TGGT1_236070 (pyrroline-5-carboxylate reductase), Toxoplasma gondii

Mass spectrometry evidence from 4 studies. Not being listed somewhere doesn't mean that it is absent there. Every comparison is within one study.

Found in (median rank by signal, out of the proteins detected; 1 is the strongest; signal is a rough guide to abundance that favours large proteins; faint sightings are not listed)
- tachyzoites — rank 980 of 4400 (3 studies, 900 to 2000)
- cultured cells — rank 980 of 2600 (1 study)

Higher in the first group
- iron depletion (deferoxamine) vs control [Toxoplasma gondii GT1 tachyzoites purified from infected human foreskin fibroblast cultures]: 1.5× (n=3)